**Ppp1r13b, Apoptosis-stimulating of p53 protein 1, Mus musculus**

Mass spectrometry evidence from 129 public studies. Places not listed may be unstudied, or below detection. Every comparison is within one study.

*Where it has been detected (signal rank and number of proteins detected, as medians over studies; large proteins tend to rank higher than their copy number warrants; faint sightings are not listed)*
  hippocampal CA pyramidal cell layer [rank 77 of 3800 (1 study)]
  dentate gyrus granule cell layer [rank 92 of 3700 (1 study)]
  gonadal white adipocytes [rank 420 of 7600 (1 study)]
  MutuDC cells [rank 390 of 6400 (1 study)]
  thalamus [rank 2100 of 8800 (1 study)]
  somites [rank 2000 of 7500 (1 study)]
  intestine [rank 2200 of 7800 (2 studies, 1700 to 2800)]
  anterior presomitic mesoderm [rank 2200 of 7500 (1 study)]
  posterior presomitic mesoderm [rank 2300 of 7400 (1 study)]
  frontal cortex [rank 2000 of 5400 (2 studies, 1800 to 2200)]
  dentate gyrus [rank 2100 of 4700 (1 study)]
  cortical neurons [rank 2700 of 7300 (2 studies, 2000 to 3400)]
  hypothalamus [rank 2600 of 6300 (5 studies, 740 to 4200)]
  nucleus accumbens [rank 2400 of 5400 (1 study)]
  intestinal epithelial cells [rank 2800 of 7300 (1 study)]
  striatum [rank 2600 of 6100 (6 studies, 1400 to 3200)]
  pancreatic epithelial cells [rank 2500 of 5400 (1 study)]
  MH22a cells [rank 2800 of 6300 (1 study)]
  stomach [rank 3100 of 8000 (2 studies, 1700 to 4500)]
  glomeruli [rank 3500 of 9700 (1 study)]
  retina [rank 3000 of 6700 (4 studies, 570 to 4000)]
  brain [rank 2800 of 6100 (23 studies, middle half 2400 to 3600)]
  kidney [rank 3200 of 7400 (4 studies, 760 to 5400)]
  lung [rank 3400 of 8400 (3 studies, 1800 to 5200)]
  cerebellum [rank 3100 of 6900 (3 studies, 2700 to 3900)]
  cultured hippocampal neurons [rank 2500 of 4400 (1 study)]
  prefrontal cortex [rank 2800 of 5600 (4 studies, 2600 to 3500)]
  hippocampus [rank 2700 of 5200 (21 studies, middle half 2300 to 3300)]
  bEnd.3 cells [rank 2800 of 5300 (2 studies)]
  cerebral cortex [rank 3200 of 6700 (6 studies, 2300 to 4300)]
  kidney glomerulus [rank 3700 of 8800 (1 study)]
  heart [rank 3200 of 5900 (3 studies, 2400 to 3200)]
  hepatoma cells [rank 3900 of 8600 (1 study)]
  induced regulatory T cells [rank 2600 of 3800 (1 study)]
  immortalized bone marrow-derived macrophages [rank 3000 of 5100 (1 study)]
  cortex [rank 3500 of 6700 (1 study)]
  hippocampal neurons [rank 3800 of 8000 (1 study)]
  BV-2 cells [rank 4200 of 8100 (1 study)]
  brain endothelial cells [rank 3500 of 5500 (1 study)]
  colon [rank 4100 of 7500 (1 study)]
  forebrain [rank 4200 of 7600 (1 study)]
  primary neurons [rank 4700 of 9200 (1 study)]
  liver sinusoidal endothelial cells [rank 4000 of 6500 (1 study)]
  spermatogonia [rank 4300 of 7300 (1 study)]
  colon epithelial cells [rank 4300 of 7300 (2 studies, 3500 to 5100)]
  pancreatic cancer cells [rank 4600 of 7100 (1 study)]
  embryonic fibroblasts [rank 5000 of 7700 (1 study)]
  thymus [rank 5100 of 8000 (1 study)]
  cultured microglia [rank 4800 of 7000 (1 study)]
  spermatocytes [rank 4800 of 7000 (1 study)]
  CD8+ T cells [rank 5100 of 7700 (3 studies, 530 to 5500)]
  mammary xenograft tumor (Homo sapiens with Mus musculus) [rank 5500 of 8100 (1 study)]
  testis [rank 6500 of 9600 (2 studies, 5700 to 7300)]

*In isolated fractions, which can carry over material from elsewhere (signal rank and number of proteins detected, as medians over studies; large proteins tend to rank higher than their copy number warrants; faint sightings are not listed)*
  T-cell blasts, exosomes [rank 61 of 3100 (1 study)]
  gonadal white adipocytes, culture medium [rank 540 of 6900 (1 study)]
  hippocampus, cytosol [rank 1800 of 7800 (1 study)]
  cerebral cortex, cytosol [rank 2300 of 8200 (1 study)]
  cerebral cortex, synaptosomes [rank 2400 of 8100 (1 study)]

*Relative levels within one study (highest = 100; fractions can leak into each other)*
  brain 100, kidney 41, liver 38
  dorsal spinal cord 100, sciatic nerve 27, dorsal root ganglion 21

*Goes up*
  anti-CD40 (40 h) vs naive [B cells purified from lymph nodes of adult C57BL/6 mice]: quantified only in CD40 (n=3)

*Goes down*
  CD3/CD28 activation for 24 h vs non-stimulated, empty vector [primary CD4+ T cells from mice transduced with an empty vector]: 1.8-fold (n=4)
  CD3/CD28 activation for 48 h vs non-stimulated, empty vector [primary CD4+ T cells from mice transduced with an empty vector]: 1.6-fold (n=4)
  Usp30 knockout vs wild type, both restimulated with anti-CD3 for 4.5 h plus cycloheximide [in vitro activated cytotoxic T lymphocytes from mouse, maintained in IL-2]: 9.5-fold (n=4)
  4.5 h anti-CD3 restimulation vs IL-2 only, Usp30 knockout [in vitro activated cytotoxic T lymphocytes from mouse, maintained in IL-2]: 7.5-fold (n=4)
  medium from Atg7 knockout adipocytes vs medium from wild type adipocytes, both on high-fat diet [medium conditioned for 24 h by gonadal white adipose tissue adipocytes from high-fat-diet-fed mice]: 2.5-fold (n=4)
  treated vs untreated [ileum of mice]: quantified only in ileum untreated (n=8)
  old (24 months) vs young (3 months) [whole lung of C57BL/6 mice]: quantified only in young (n=4)
  IL-4 and IL-33 vs untreated [cultured primary mouse mast cells]: 1.7-fold (n=4)
  IgE, IL-4 and IL-33 vs untreated [cultured primary mouse mast cells]: 1.6-fold (n=4)
  zygotene vs leptotene spermatocytes [sorted male germ cells from mouse testis]: 1.9-fold (n=3)
  early pachytene vs zygotene spermatocytes [sorted male germ cells from mouse testis]: 3.4-fold (n=3)
  cold (5 °C) vs thermoneutral (30 °C), 3 weeks [subcutaneous white adipose tissue of male C57BL/6J mice]: 1.6-fold (n=5)

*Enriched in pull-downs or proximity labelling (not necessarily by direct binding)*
  anti-Menin pull-down vs control IgG pull-down [cerebral cortex of E18.5 mouse embryos]: quantified only in Menin IP (n=2)
  microcystin-LR beads vs empty beads, double knockout cells [microcystin-LR bead pull-downs from mouse embryonic fibroblasts]: 5.1-fold (n=3)
  BIN1 isoform 1-TurboID vs cytosolic TurboID proximity labeling [streptavidin pull-downs of TurboID-biotinylated proteins from hippocampus-cortex of adult C57BL/6J mice expressing TurboID in neurons after 5 days of biotin in drinking water]: 2.1-fold (n=9)
  cilia-targeted BioID2 vs BioID2 alone, both wild type [streptavidin pull-downs from biotin-labelled mouse IMCD3 cells]: 2.1-fold (n=6, technical repeats)

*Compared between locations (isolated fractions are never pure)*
  isolated brain endothelial cells vs full brain tissue [Mus musculus]: 1.8-fold lower (n=4)
  cerebellum vs frontal cortex [Mus musculus]: 1.9-fold lower (n=8)
  dorsal spinal cord vs dorsal root ganglia [Mus musculus]: 4.8-fold higher (n=6)
  kidney vs brain [Mus musculus]: 2.5-fold lower (n=2)
  liver vs brain [Mus musculus]: 2.7-fold lower (n=2)
  lung vs liver, ZT10 [Mus musculus nuclear extract]: 3.8-fold higher (n=3)
  TIS vs parental cell lysate [Mus musculus T-cell blasts]: 6-fold higher (n=3)
  exosomes vs parental cell lysate [Mus musculus T-cell blasts]: 2.5-fold higher (n=3)

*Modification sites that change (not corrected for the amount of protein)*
  S335 phosphorylation (Q62415): 32 °C vs 37 °C, both in 350 mOsm/l medium [quiescent primary lung fibroblasts from mice, grown to confluence in culture]: 1.5-fold lower (n=2)
  S564 phosphorylation (Q62415): TrkC D240A;D242A knock-in vs wild type [cortex of 4-6 week-old mice]: 1.3-fold higher (n=4)
  S564 phosphorylation (Q62415): high KCl (56 mM, 5 min) vs low KCl (5.6 mM, 5 min) [cultured hippocampal neurons from mouse embryos (DIV21)]: 1.6-fold lower (n=4)
  S564 phosphorylation (Q62415): pilocarpine-induced status epilepticus vs mock treatment, both 4 h after, diazepam given to both [hippocampus of adult male C57BL/6N mice]: 2.1-fold lower (n=4)